## 40S ribosomal protein S18 (ZEAMMB73_Zm00001d034422), Zea mays

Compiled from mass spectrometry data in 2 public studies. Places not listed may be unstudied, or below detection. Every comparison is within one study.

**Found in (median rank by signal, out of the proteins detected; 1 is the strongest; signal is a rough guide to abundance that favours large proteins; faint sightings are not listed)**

- leaf  rank 660 of 1700 (1 study)
- root  rank 1100 of 2200 (1 study)

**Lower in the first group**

- water stress vs well-watered [leaves of drought-sensitive popcorn inbred line L61 (Zea mays var. everta)]: 5× (n=3)